**SM 35:2**

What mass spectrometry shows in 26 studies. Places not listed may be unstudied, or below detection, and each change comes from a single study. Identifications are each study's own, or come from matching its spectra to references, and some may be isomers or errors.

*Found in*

• blood plasma (Homo sapiens) — 9 studies
• blood serum (Homo sapiens) — 4 studies
• sciatic nerve (Mus musculus) — 3 studies
• Huh-7 Lok cells (Homo sapiens) — 2 studies
• kidney (Mus musculus) — 2 studies
• retina (Mus musculus) — 2 studies
• blood plasma (Mus musculus) — 2 studies
• eggs (Aedes albopictus) — 1 study
• Huh7 cells (Homo sapiens) — 1 study
• pancreatic cyst fluid (Homo sapiens) — 1 study
• skeletal muscle (Homo sapiens) — 1 study
• muscle (Homo sapiens) — 1 study
• prostate (Homo sapiens) — 1 study
• umbilical cord blood plasma (Homo sapiens) — 1 study
• cord blood plasma (Homo sapiens) — 1 study
• dorsal root ganglion (Mus musculus) — 1 study
• macrophages (Mus musculus) — 1 study
• blood plasma (Rattus norvegicus) — 1 study
• supraspinatus muscle (Rattus norvegicus) — 1 study
• distal colon (Rattus norvegicus) — 1 study

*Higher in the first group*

• high-fat diet vs control diet, at 16 weeks — blood plasma of male C57BL/6 mice — 2.3-fold (n=10)
• high-fat diet vs control diet, at 24 weeks — blood plasma of male C57BL/6 mice — 2.3-fold (n=8)
• fish oil vs no fish oil, without tumor — distal colon of rats — 3-fold (n=3)
• 30 days after rotator cuff tear vs before tear — left supraspinatus muscle of rats — 1.8-fold (n=5)

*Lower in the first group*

• diet reversal to 10% fat vs continued high-fat diet, at 24 weeks — blood plasma of male C57BL/6 mice — 2-fold (n=8)
• diet reversal to 10% fat vs continued high-fat diet, both with streptozotocin, at 24 weeks — blood plasma of male C57BL/6 mice — 1.7-fold (n=9)